SECY Preprotein translocase subunit SECY, chloroplastic, Oryza sativa

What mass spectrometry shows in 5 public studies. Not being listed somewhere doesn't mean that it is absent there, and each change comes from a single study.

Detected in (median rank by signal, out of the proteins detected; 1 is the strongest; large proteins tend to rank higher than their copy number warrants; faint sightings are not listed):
leaf | no. 1000 of 4500 (4 studies, 360 to 5000)
leaf (Oryza sativa with Magnaporthe oryzae) | no. 1500 of 2300 (1 study)
shoot (Oryza sativa with Rhizoctonia solani) | no. 2900 of 4300 (1 study)
shoot | no. 3000 of 4300 (1 study)